Hippocampal proteome of rats with pilocarpine-induced drug-resistant epilepsy compared with naive rats

Pilocarpine, a muscarinic acetylcholine receptor agonist, triggers prolonged seizures (status epilepticus) in rats, which go on to develop chronic spontaneous seizures resembling human temporal lobe epilepsy. Some of these animals keep seizing despite antiseizure drug treatment and are classed as pharmacoresistant. Whole hippocampi from such pharmacoresistant rats were compared with those of untreated rats by label-free data-independent acquisition mass spectrometry.

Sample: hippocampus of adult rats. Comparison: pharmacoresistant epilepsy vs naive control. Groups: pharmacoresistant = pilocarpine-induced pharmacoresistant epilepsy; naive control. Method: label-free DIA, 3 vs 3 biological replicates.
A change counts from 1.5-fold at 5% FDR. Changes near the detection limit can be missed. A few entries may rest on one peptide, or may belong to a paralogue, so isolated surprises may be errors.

Of 7859 proteins compared, 6 were higher and 2 lower in “pharmacoresistant” than in “naive control”.

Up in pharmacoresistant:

| symbol | name | fold change | consistent replicates |
| --- | --- | --- | --- |
| Rbp1 | Retinol-binding protein 1 | 3.6× | 3/3 |
| S100a4 | Protein S100-A4 | 3.4× | 3/3 |
| Gna12 | Guanine nucleotide-binding protein subunit alpha-12 | 1.7× | 3/3 |
| Gsn | Gelsolin | 1.7× | 3/3 |
| Sypl1 | Synaptophysin-like protein, isoform CRA_c | 1.6× | 3/3 |
| Vcan | Versican core protein | 1.5× | 3/3 |

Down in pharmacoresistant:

| gene name | name | fold change | consistent replicates |
| --- | --- | --- | --- |
| Tmem178a | Transmembrane protein 178A | 2.4× | 3/3 |
| Kiaa1671 | KIAA1671 homolog | 1.6× | 3/3 |

Very few proteins differ between the groups. The increases include S100-A4, gelsolin and the extracellular matrix proteoglycan versican, all of which are associated with glial activation and tissue remodelling after injury. Rats that had seizures but still responded to drugs show part of the same pattern, so the change may reflect epilepsy in general rather than drug resistance specifically.